Title: VIT_15s0021g00920 – ATP synthase subunit delta', mitochondrial, Vitis vinifera

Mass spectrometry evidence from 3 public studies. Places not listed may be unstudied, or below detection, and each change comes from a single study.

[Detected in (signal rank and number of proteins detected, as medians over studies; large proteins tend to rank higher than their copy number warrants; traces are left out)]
- leaf: no. 310 of 2900 (1 study)
- leaf (Vitis vinifera with Grapevine red blotch virus): no. 330 of 3000 (1 study)
- berry mesocarp: no. 330 of 1400 (1 study)
- leaf petiole: no. 600 of 3900 (1 study)
- leaf petiole (Vitis vinifera with Grapevine red blotch virus): no. 610 of 4000 (1 study)
- berry skin (Vitis vinifera with Vitis berlandieri with Vitis riparia): no. 320 of 1000 (1 study)
- young leaf: no. 560 of 2400 (1 study)
- young leaf (Vitis vinifera with Grapevine red blotch virus): no. 650 of 2400 (1 study)
- berry skin (Vitis vinifera with Vitis labrusca): no. 500 of 820 (1 study)
- berry skin: no. 650 of 940 (1 study)

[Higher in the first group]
- post-veraison vs pre-veraison — berry mesocarp of Niagara Rosada grapevine — 1.5× (n=3)
- post-veraison vs veraison — berry mesocarp of Niagara Rosada grapevine — 1.8× (n=3)